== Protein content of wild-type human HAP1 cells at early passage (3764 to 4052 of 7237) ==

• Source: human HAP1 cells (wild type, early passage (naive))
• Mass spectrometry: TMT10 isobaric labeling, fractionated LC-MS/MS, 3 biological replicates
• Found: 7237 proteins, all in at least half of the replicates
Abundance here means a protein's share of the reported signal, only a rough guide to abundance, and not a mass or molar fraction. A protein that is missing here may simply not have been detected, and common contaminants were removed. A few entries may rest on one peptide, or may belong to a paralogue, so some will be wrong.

Gene	Description	Abundance (ppm)	Found in
CNNM4	Metal transporter CNNM4	54	3/3
CUL7	Cullin-7	54	3/3
MCAM	Cell surface glycoprotein MUC18	54	3/3
LYRM7	Complex III assembly factor LYRM7	54	3/3
IBA57	Iron-sulfur cluster assembly factor IBA57, mitochondrial	54	3/3
ADISSP	Adipose-secreted signaling protein	54	3/3
ARL8A	ADP-ribosylation factor-like protein 8A	54	3/3
TRMT13	tRNA:m(4)X modification enzyme TRM13 homolog	54	3/3
GTF2H4	General transcription factor IIH subunit 4	53	3/3
RFK	Riboflavin kinase	53	3/3
NAA30	N-alpha-acetyltransferase 30	53	3/3
DPH5	Diphthine methyl ester synthase	53	3/3
AP4E1	AP-4 complex subunit epsilon-1	53	2/3
LCOR	Ligand-dependent corepressor	53	3/3
MB21D2	Nucleotidyltransferase MB21D2	53	3/3
POLR3D	DNA-directed RNA polymerase III subunit RPC4	53	3/3
MYO1D	Unconventional myosin-Id	53	3/3
CHN1	N-chimaerin	53	3/3
SKA2	Spindle and kinetochore-associated protein 2	53	3/3
EVI5	Ecotropic viral integration site 5 protein homolog	53	3/3
MICAL3	[F-actin]-monooxygenase MICAL3	53	3/3
SEC24D	Protein transport protein Sec24D	53	3/3
ALG6	Dolichyl pyrophosphate Man9GlcNAc2 alpha-1,3-glucosyltransferase	53	3/3
HIBADH	3-hydroxyisobutyrate dehydrogenase, mitochondrial	53	3/3
CRABP2	Cellular retinoic acid-binding protein 2	53	3/3
ATP5J2	Protein ATP5J2-PTCD1	53	3/3
CHM	Rab proteins geranylgeranyltransferase component A 1	53	3/3
ATG5	Autophagy protein 5	53	3/3
ZNF768	Zinc finger protein 768	53	3/3
SMG9	Nonsense-mediated mRNA decay factor SMG9	53	3/3
PIGG	GPI ethanolamine phosphate transferase 2, catalytic subunit	53	3/3
NME4	Nucleoside diphosphate kinase	53	3/3
DHRS7B	Dehydrogenase/reductase SDR family member 7B	53	3/3
MRPL45	39S ribosomal protein L45, mitochondrial	53	3/3
HAX1	HCLS1-associated protein X-1	53	3/3
NFYC	Nuclear transcription factor Y subunit gamma	53	3/3
SYNJ2BP	Protein SYNJ2BP-COX16	53	3/3
MRPL13	Large ribosomal subunit protein uL13m	53	3/3
NAAA	N-acylethanolamine-hydrolyzing acid amidase	53	3/3
DAXX	Death domain-associated protein 6	53	3/3
WDR77	Methylosome protein WDR77	53	3/3
ZNF512B	Zinc finger protein 512B	53	3/3
MBNL1	Muscleblind-like protein 1	53	3/3
SMN1	Survival motor neuron protein	53	3/3
NSUN4	5-cytosine rRNA methyltransferase NSUN4	53	3/3
SEPT8	Septin-8	53	2/3
ASAP2	Arf-GAP with SH3 domain, ANK repeat and PH domain-containing protein 2	53	3/3
CZIB	CXXC motif containing zinc binding protein	52	3/3
VEZT	Vezatin	52	3/3
FAM107B	Protein FAM107B	52	3/3
CRABP1	Cellular retinoic acid-binding protein 1	52	3/3
PPCS	Phosphopantothenate--cysteine ligase	52	3/3
C1orf43	Protein C1orf43	52	2/3
MBD2	Methyl-CpG-binding domain protein 2	52	3/3
RHOT1	Mitochondrial Rho GTPase 1	52	3/3
MSI1	RNA-binding protein Musashi homolog 1	52	3/3
TAX1BP1	Tax1-binding protein 1	52	3/3
TAF9B	Transcription initiation factor TFIID subunit 9B	52	3/3
KIAA2013	Uncharacterized protein KIAA2013	52	3/3
PHYH	Phytanoyl-CoA dioxygenase, peroxisomal	52	3/3
HDHD2	Haloacid dehalogenase-like hydrolase domain-containing protein 2	52	3/3
NSL1	Kinetochore-associated protein NSL1 homolog	52	3/3
INSR	Insulin receptor	52	3/3
EHBP1L1	EH domain-binding protein 1-like protein 1	52	3/3
UQCC2	Ubiquinol-cytochrome c reductase complex assembly factor 2	52	3/3
POGLUT1	Protein O-glucosyltransferase 1	52	3/3
MANEA	Glycoprotein endo-alpha-1,2-mannosidase	52	3/3
DDHD2	Triacylglycerol hydrolase DDHD2	52	3/3
PLBD2	Putative phospholipase B-like 2	52	3/3
RBM7	RNA binding motif protein 7, isoform CRA_c	52	3/3
TCEB1	Transcription elongation factor B polypeptide 1	52	3/3
ZFHX3	Zinc finger homeobox protein 3	52	3/3
MTMR14	Phosphatidylinositol-3,5-bisphosphate 3-phosphatase MTMR14	52	3/3
ALG1	Chitobiosyldiphosphodolichol beta-mannosyltransferase	52	3/3
PHRF1	PHD and RING finger domain-containing protein 1	52	3/3
KYAT1	Cysteine conjugate-beta lyase cytoplasmic (Glutamine transaminase K, kyneurenine aminotransferase), isoform CRA_b	52	2/3
C17ORF75	Protein Njmu-R1	52	3/3
ZNF629	Zinc finger protein 629	52	2/3
SELK	Selenoprotein K	52	3/3
LSM12	Protein LSM12	52	3/3
RYBP	RING1 and YY1-binding protein	52	3/3
REEP6	Receptor expression-enhancing protein 6	52	3/3
SLC35E2B	Solute carrier family 35 member E2B	52	2/3
OXR1	Oxidation resistance protein 1	52	3/3
PTPN14	Tyrosine-protein phosphatase non-receptor type 14	52	3/3
PHACTR4	Phosphatase and actin regulator 4	52	3/3
PRKX	cAMP-dependent protein kinase catalytic subunit PRKX	52	3/3
ASAH1	Acid ceramidase	52	3/3
MMAB	Corrinoid adenosyltransferase MMAB	52	3/3
GDAP1	Ganglioside-induced differentiation-associated protein 1	52	3/3
COG6	Conserved oligomeric Golgi complex subunit 6	52	3/3
TIA1	Nucleolysin TIA-1 isoform p40	52	3/3
PIGK	GPI-anchor transamidase	51	3/3
IKBKG	NF-kappa-B essential modulator	51	3/3
MRPL27	Large ribosomal subunit protein bL27m	51	3/3
TOM1L1	TOM1-like protein 1	51	3/3
KDM2B	Lysine-specific demethylase 2B	51	3/3
PARP4	Protein mono-ADP-ribosyltransferase PARP4	51	3/3
MRPL20	Large ribosomal subunit protein bL20m	51	3/3
CNOT4	CCR4-NOT transcription complex subunit 4	51	3/3
QTRT1	Queuine tRNA-ribosyltransferase catalytic subunit 1	51	3/3
TRAPPC12	Trafficking protein particle complex subunit 12	51	3/3
CAND2	Cullin-associated NEDD8-dissociated protein 2	51	3/3
TBC1D20	TBC1 domain family member 20	51	3/3
LIMCH1	LIM and calponin homology domains-containing protein 1	51	3/3
PKN3	Serine/threonine-protein kinase N3	51	3/3
IFT56	Intraflagellar transport protein 56	51	3/3
BMI1	Polycomb complex protein BMI-1	51	3/3
INTS12	Integrator complex subunit 12	51	3/3
SENP6	Sentrin-specific protease 6	51	3/3
RBM45	RNA-binding protein 45	51	3/3
RPLP2	Large ribosomal subunit protein P2	51	3/3
TTC5	Tetratricopeptide repeat protein 5	51	3/3
ASCC2	Activating signal cointegrator 1 complex subunit 2	51	3/3
MADD	MAP kinase-activating death domain protein	51	3/3
MTRR	Methionine synthase reductase	51	3/3
MED20	Mediator of RNA polymerase II transcription subunit 20	51	3/3
NPTN	Neuroplastin	51	3/3
SLC1A4	Neutral amino acid transporter A	51	3/3
SMG7	Protein SMG7	51	3/3
KIF5A	Kinesin heavy chain isoform 5A	51	2/3
HMGN1	Non-histone chromosomal protein HMG-14	51	3/3
MAP2K6	Dual specificity mitogen-activated protein kinase kinase 6	51	3/3
HPCAL1	Hippocalcin-like protein 1	51	3/3
ATP5MC1	ATP synthase F(0) complex subunit C1, mitochondrial	51	2/3
ROBO1	Roundabout homolog 1	51	3/3
HNMT	Histamine N-methyltransferase	51	3/3
LMF2	Lipase maturation factor 2	51	3/3
COG8	Conserved oligomeric Golgi complex subunit 8	51	3/3
PCCB	Propionyl-CoA carboxylase beta chain, mitochondrial	51	3/3
RASA1	Ras GTPase-activating protein 1	51	3/3
H2AC21	Histone H2A type 2-B	51	3/3
PRPF38A	Pre-mRNA-splicing factor 38A	51	3/3
DAD1	Dolichyl-diphosphooligosaccharide--protein glycosyltransferase subunit DAD1	51	3/3
TTC38	Tetratricopeptide repeat protein 38	51	3/3
NECAP1	Adaptin ear-binding coat-associated protein 1	51	3/3
ATPAF1	ATP synthase mitochondrial F1 complex assembly factor 1	51	3/3
VPS39	Vam6/Vps39-like protein	50	3/3
TRIM65	E3 ubiquitin-protein ligase TRIM65	50	3/3
MECR	Enoyl-[acyl-carrier-protein] reductase, mitochondrial	50	3/3
HOMER2	Homer protein homolog 2	50	3/3
SKA1	Spindle and kinetochore-associated protein 1	50	3/3
MRPS12	Small ribosomal subunit protein uS12m	50	3/3
TBC1D7	TBC1 domain family member 7	50	3/3
ALG2	Alpha-1,3/1,6-mannosyltransferase ALG2	50	3/3
EXOSC1	Exosome complex component CSL4	50	3/3
SH3GL3	Endophilin-A3	50	3/3
CDC42EP4	Cdc42 effector protein 4	50	3/3
STK24	Serine/threonine-protein kinase 24	50	3/3
TMEM11	Transmembrane protein 11, mitochondrial	50	3/3
APLP2	Amyloid beta precursor like protein 2	50	3/3
AMZ2	Archaemetzincin-2	50	3/3
RNF114	E3 ubiquitin-protein ligase RNF114	50	3/3
SETD7	Histone-lysine N-methyltransferase SETD7	50	3/3
RAMAC	RNA guanine-N7 methyltransferase activating subunit	50	3/3
POM121C	Nuclear envelope pore membrane protein POM 121C	50	3/3
TP53I3	Quinone oxidoreductase PIG3	50	3/3
EI24	Etoposide-induced protein 2.4 homolog	50	3/3
PCGF6	Polycomb group RING finger protein 6	50	3/3
WDR20	WD repeat-containing protein 20	50	3/3
PALS1	Protein PALS1	50	3/3
PCCA	Propionyl-CoA carboxylase alpha chain, mitochondrial	50	3/3
GALE	UDP-glucose 4-epimerase	50	3/3
G3V3Y1	15-oxoprostaglandin 13-reductase	50	3/3
RNF169	E3 ubiquitin-protein ligase RNF169	50	3/3
UQCRQ	Cytochrome b-c1 complex subunit 8	50	3/3
CIR1	Corepressor interacting with RBPJ 1	50	3/3
NHP2	H/ACA ribonucleoprotein complex subunit 2	50	3/3
AP3S1	AP-3 complex subunit sigma-1	50	3/3
ANAPC2	Anaphase-promoting complex subunit 2	50	3/3
CHAC2	Glutathione-specific gamma-glutamylcyclotransferase 2	50	3/3
ZKSCAN1	Zinc finger protein with KRAB and SCAN domains 1	50	3/3
DVL1	Segment polarity protein dishevelled homolog DVL-1	49	3/3
GLB1L2	Beta-galactosidase-1-like protein 2	49	3/3
SPATA20	Spermatogenesis-associated protein 20	49	3/3
POU5F1	POU domain, class 5, transcription factor 1	49	3/3
DDX59	Probable ATP-dependent RNA helicase DDX59	49	3/3
ZC3H8	Zinc finger CCCH domain-containing protein 8	49	3/3
MRPL9	Large ribosomal subunit protein bL9m	49	3/3
ZCCHC3	Zinc finger CCHC domain-containing protein 3	49	3/3
SMCR8	Guanine nucleotide exchange protein SMCR8	49	3/3
AKT2	RAC-beta serine/threonine-protein kinase	49	3/3
YEATS4	YEATS domain-containing protein 4	49	3/3
TYW5	tRNA wybutosine-synthesizing protein 5	49	3/3
STK3	Serine/threonine-protein kinase 3	49	3/3
ARID5B	AT-rich interactive domain-containing protein 5B	49	3/3
IREB2	Iron-responsive element-binding protein 2	49	2/3
AKT3	RAC-gamma serine/threonine-protein kinase	49	3/3
CGN	Cingulin	49	3/3
LUC7L2	Putative RNA-binding protein Luc7-like 2	49	3/3
CEP295	Centrosomal protein of 295 kDa	49	3/3
EPHA4	Ephrin type-A receptor 4	49	3/3
DTX3L	E3 ubiquitin-protein ligase DTX3L	49	3/3
POLR2C	DNA-directed RNA polymerase II subunit RPB3	49	3/3
OARD1	O-acetyl-ADP-ribose deacetylase 1	49	3/3
STRN4	Striatin-4	49	3/3
GCLM	Glutamate--cysteine ligase regulatory subunit	49	3/3
GLI2	Zinc finger protein GLI2	49	3/3
NELFCD	Negative elongation factor C/D	49	3/3
SNTB1	Beta-1-syntrophin	49	3/3
ARIH2	E3 ubiquitin-protein ligase ARIH2	49	3/3
TRAPPC6B	Trafficking protein particle complex subunit 6B	49	3/3
MAN1A1	Mannosyl-oligosaccharide 1,2-alpha-mannosidase IA	49	3/3
MLLT1	Protein ENL	49	3/3
FBXO7	F-box only protein 7	49	3/3
ARHGEF18	Rho guanine nucleotide exchange factor 18	48	3/3
TBC1D10A	TBC1 domain family member 10A	48	3/3
DNAJC6	Auxilin	48	3/3
SNF8	Vacuolar-sorting protein SNF8	48	3/3
ATP8A1	Phospholipid-transporting ATPase IA	48	3/3
MAP3K20	Mitogen-activated protein kinase kinase kinase 20	48	3/3
WDR89	WD repeat-containing protein 89	48	3/3
SNX7	Sorting nexin-7	48	3/3
LAMB1	Laminin subunit beta-1	48	3/3
PFKFB3	6-phosphofructo-2-kinase/fructose-2,6-bisphosphatase 3	48	3/3
EXOSC7	Exosome complex component RRP42	48	3/3
PRORP	Mitochondrial ribonuclease P catalytic subunit	48	3/3
SMAD2	Mothers against decapentaplegic homolog 2	48	3/3
TERF2	Telomeric repeat-binding factor 2	48	3/3
SURF1	Surfeit locus protein 1	48	3/3
NTMT1	N-terminal Xaa-Pro-Lys N-methyltransferase 1	48	3/3
GOLPH3L	Golgi phosphoprotein 3-like	48	3/3
TANC1	Protein TANC1	48	3/3
PTP4A1	Protein tyrosine phosphatase type IVA 1	48	3/3
MCM10	Protein MCM10 homolog	48	3/3
TMED8	Protein TMED8	48	3/3
PLD6	Mitochondrial cardiolipin hydrolase	48	2/3
CYB5B	Cytochrome b5 type B	48	3/3
FUT8	Alpha-(1,6)-fucosyltransferase	48	3/3
ADAM17	Disintegrin and metalloproteinase domain-containing protein 17	48	3/3
MRPL18	Large ribosomal subunit protein uL18m	48	3/3
GNPDA2	Glucosamine-6-phosphate deaminase 2	48	3/3
ARID4A	AT-rich interactive domain-containing protein 4A	48	3/3
ANKRD27	Ankyrin repeat domain-containing protein 27	48	3/3
NCDN	Neurochondrin	48	3/3
COMMD7	COMM domain-containing protein 7	48	3/3
PPP2R5A	Serine/threonine-protein phosphatase 2A 56 kDa regulatory subunit alpha isoform	48	3/3
RABGEF1	Rab5 GDP/GTP exchange factor	48	3/3
PRMT9	Protein arginine N-methyltransferase 9	48	3/3
TAF8	Transcription initiation factor TFIID subunit 8	48	3/3
BAP1	Ubiquitin carboxyl-terminal hydrolase BAP1	48	3/3
RPP38	Ribonuclease P protein subunit p38	48	3/3
SLC4A2	Anion exchange protein 2	48	2/3
CCDC85C	Coiled-coil domain-containing protein 85C	48	3/3
PEX6	Peroxisomal ATPase PEX6	48	3/3
MYBL2	Myb-related protein B	48	3/3
ACOT8	Acyl-coenzyme A thioesterase 8	48	3/3
TTL	Tubulin--tyrosine ligase	48	3/3
DYNLL1	Dynein light chain 1, cytoplasmic	48	3/3
RPS6KA4	Ribosomal protein S6 kinase alpha-4	48	3/3
SIN3B	Paired amphipathic helix protein Sin3b	48	3/3
ZC3HAV1L	Zinc finger CCCH-type antiviral protein 1-like	48	3/3
PI4K2B	Phosphatidylinositol 4-kinase type 2 beta	48	3/3
TMEM41B	Transmembrane protein 41B	48	3/3
FKBP1A	Peptidyl-prolyl cis-trans isomerase FKBP1A	47	3/3
IRAK1	Interleukin-1 receptor-associated kinase 1	47	3/3
TRIM47	E3 ubiquitin-protein ligase TRIM47	47	3/3
EPM2AIP1	EPM2A-interacting protein 1	47	3/3
SCAF1	Splicing factor, arginine/serine-rich 19	47	3/3
GINS4	DNA replication complex GINS protein SLD5	47	3/3
TMEM38B	Trimeric intracellular cation channel type B	47	3/3
RPS27L	Ribosomal protein eS27-like	47	3/3
WDR61	WD repeat-containing protein 61	47	2/3
RECQL4	ATP-dependent DNA helicase Q4	47	3/3
AMDHD2	N-acetylglucosamine-6-phosphate deacetylase	47	3/3
SEPHS1	Selenide, water dikinase 1	47	3/3
ELL	RNA polymerase II elongation factor ELL	47	3/3
C11ORF54	Ester hydrolase C11orf54	47	3/3
LIN7C	Protein lin-7 homolog C	47	3/3
ABHD12	Lysophosphatidylserine lipase ABHD12	47	3/3
GMPPB	Mannose-1-phosphate guanylyltransferase catalytic subunit beta	47	3/3
PDE8A	High affinity cAMP-specific and IBMX-insensitive 3',5'-cyclic phosphodiesterase 8A	47	3/3
DDA1	DET1- and DDB1-associated protein 1	47	3/3
COMMD10	COMM domain-containing protein 10	47	3/3
ACYP1	Acylphosphatase	47	3/3
RABGGTA	Geranylgeranyl transferase type-2 subunit alpha	47	3/3
KDM1B	Lysine-specific histone demethylase 2	47	3/3
LRRC1	Leucine-rich repeat-containing protein 1	47	3/3
SREBF1	Sterol regulatory element-binding protein 1	47	2/3
PEX12	Peroxisome assembly protein 12	47	3/3
MID1	E3 ubiquitin-protein ligase Midline-1	47	3/3
A0A087WZ62	Mannosyltransferase	47	3/3
SPECC1	Cytospin-B	47	3/3
HECTD4	Probable E3 ubiquitin-protein ligase HECTD4	47	3/3
KIF21A	Kinesin-like protein KIF21A	47	3/3
UVRAG	UV radiation resistance-associated gene protein	47	3/3
TNRC18	Trinucleotide repeat-containing gene 18 protein	47	3/3
ACSF3	Malonate--CoA ligase ACSF3, mitochondrial	47	3/3
PBXIP1	Pre-B-cell leukemia transcription factor-interacting protein 1	47	3/3